Title: MSBP2 – Membrane steroid-binding protein 2 in Arabidopsis thaliana

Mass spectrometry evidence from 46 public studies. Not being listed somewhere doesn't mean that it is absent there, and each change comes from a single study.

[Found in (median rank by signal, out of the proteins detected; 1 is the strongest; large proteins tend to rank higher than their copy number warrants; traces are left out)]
- mature pollen; no. 870 of 3700 (1 study)
- seed; no. 1200 of 4400 (2 studies, 650 to 1700)
- dry seed; no. 960 of 2800 (1 study)
- whole plant; no. 1600 of 4600 (5 studies, 810 to 1900)
- leaf; no. 1400 of 2600 (7 studies, 730 to 2100)
- seedling; no. 2000 of 4700 (11 studies, middle half 1200 to 2500)
- cultured cells; no. 2000 of 4700 (2 studies, 1900 to 2200)
- cell suspension culture; no. 2200 of 4800 (1 study)
- leaf epidermis; no. 2000 of 3700 (1 study)
- leaf epidermis (Arabidopsis thaliana with Fusarium graminearum); no. 2100 of 3600 (1 study)
- rosette; no. 2600 of 4600 (2 studies, 1800 to 3400)
- root; no. 2800 of 4800 (7 studies, 310 to 4600)

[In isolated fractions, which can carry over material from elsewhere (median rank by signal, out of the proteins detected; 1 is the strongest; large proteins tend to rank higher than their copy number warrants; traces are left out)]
- seed, polysomes; no. 220 of 5300 (1 study)
- root, plasma membrane; no. 450 of 4800 (1 study)
- seed, monosomes; no. 910 of 6300 (1 study)
- chloroplasts; no. 730 of 3700 (1 study)

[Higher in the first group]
- simultaneous copper and iron deficiency vs control — rosette leaves of hydroponically grown Arabidopsis thaliana Col-0 plants — 1.8-fold (n=4)
- high light plus heat vs normal conditions, both sampled at 18:00 — rosette leaves of Arabidopsis thaliana accession Landsberg erecta plants grown under long days, non-aqueous fractionation gradients summed — quantified only in Ler 18:00 high light (n=3)
- Cvi-0 vs Col-0, imbibed seeds, monosomal fraction — seeds of Arabidopsis thaliana accession Cvi-0 vs seeds of Arabidopsis thaliana accession Col-0 — 2.9-fold (n=3)
- 150 mM NaCl for 2 days vs untreated, in Col-0 — seedlings of Arabidopsis thaliana Col-0 — 1.9-fold (n=3)
- snap33-1 mutant vs wild type — 12-day-old Arabidopsis thaliana seedlings — 3.1-fold (n=3)
- nitrogen starvation vs control with nitrogen — Arabidopsis thaliana Col-0 plants — 2.1-fold (n=4)
- nitrogen starvation vs control with nitrogen, in atg5 knockout — Arabidopsis thaliana plants — 1.7-fold (n=4)
- nitrogen starvation vs control with nitrogen, in atg7 knockout — Arabidopsis thaliana plants — 2.1-fold (n=4)
- nitrogen starvation vs control with nitrogen, in atg8 nine-gene mutant — Arabidopsis thaliana plants — 1.9-fold (n=4)

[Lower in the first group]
- G. diazotrophicus PAL5 volatiles (21 days) vs no volatiles — roots of Arabidopsis thaliana seedlings — 1.9-fold (n=3)
- imbibed (48 h) vs after-ripened seeds, monosomal fraction — seeds of Arabidopsis thaliana accession Col-0 — 3.8-fold (n=3)
- carbon starvation vs control with carbon — Arabidopsis thaliana Col-0 plants — 1.6-fold (n=4)

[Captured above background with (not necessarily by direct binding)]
- CASP1-TurboID vs cytosolic TurboID — streptavidin pull-downs from roots of Arabidopsis thaliana seedlings fed biotin — quantified only in CASP1-TurboID (n=3)
- CASP1-TurboID vs plasma membrane TurboID (SYP122) — streptavidin pull-downs from roots of Arabidopsis thaliana seedlings fed biotin — quantified only in CASP1-TurboID (n=3)